**mqo Probable malate:quinone oxidoreductase in Proteus mirabilis**

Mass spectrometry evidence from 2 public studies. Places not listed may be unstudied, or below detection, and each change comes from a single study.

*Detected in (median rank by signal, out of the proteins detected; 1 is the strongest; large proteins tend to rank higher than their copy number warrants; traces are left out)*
biofilm (Proteus mirabilis with Escherichia coli); #840 of 5300 (1 study)
biofilm (Proteus mirabilis with Escherichia coli with Enterococcus faecalis); #910 of 5700 (1 study)
biofilm (Proteus mirabilis with Enterococcus faecalis); #870 of 5000 (1 study)
cultured cells; #840 of 1700 (1 study)